Arabidopsis thaliana Nuclear/nucleolar GTPase 2 (NUG2) [Q9C923]

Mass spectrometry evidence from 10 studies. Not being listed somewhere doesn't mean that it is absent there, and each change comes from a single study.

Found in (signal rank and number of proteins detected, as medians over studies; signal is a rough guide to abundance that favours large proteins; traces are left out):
• embryo	rank 690 of 1900 (1 study)
• whole plant	rank 2600 of 10000 (1 study)

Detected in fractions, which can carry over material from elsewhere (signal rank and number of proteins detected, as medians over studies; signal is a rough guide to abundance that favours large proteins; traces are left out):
• cultured cells, clathrin-coated vesicles	rank 480 of 3400 (1 study)

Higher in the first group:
• phosphate vs phosphate-starved [Arabidopsis thaliana suspension cell cultures]: 8.6× (n=4)
• phosphite vs phosphate-starved [Arabidopsis thaliana suspension cell cultures]: 3.6× (n=4)
• phosphate vs phosphite [Arabidopsis thaliana suspension cell cultures]: 2.4× (n=4)
• ciaf1-1 mutant vs wild type Col-0 [leaves of mature rosette of Arabidopsis thaliana]: 1.4× (n=2)
• 10 mM KNO3 vs 1 mM KNO3, in anac mutant [roots of 11-day-old Arabidopsis thaliana seedlings]: 1.6× (n=3)
• imbibed (48 h) vs after-ripened seeds, monosomal fraction [seeds of Arabidopsis thaliana accession Col-0]: 12× (n=3)

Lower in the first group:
• Cvi-0 vs Col-0, imbibed seeds, polysomal fraction [seeds of Arabidopsis thaliana accession Cvi-0 vs seeds of Arabidopsis thaliana accession Col-0]: 4.1× (n=3)
• nitrogen starvation vs control with nitrogen, in atg5 knockout [Arabidopsis thaliana plants]: 7.2× (n=4)

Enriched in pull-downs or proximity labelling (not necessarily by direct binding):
• SPL-GFP anti-GFP pull-down vs input [anti-GFP pull-downs from nuclear extracts of induced inflorescences of Arabidopsis thaliana pSPL:SPL-GFP pAP1:AP1-GR ap1 cal plants at 9 days after induction vs nuclear extracts of induced inflorescences of Arabidopsis thaliana pSPL:SPL-GFP pAP1:AP1-GR ap1 cal plants at 9 days after induction]: 5× (n=4)
• ACINUS-TurboID vs TurboID-YFP control [streptavidin pull-downs from 10-day-old Arabidopsis thaliana seedlings]: 2.8× (n=3)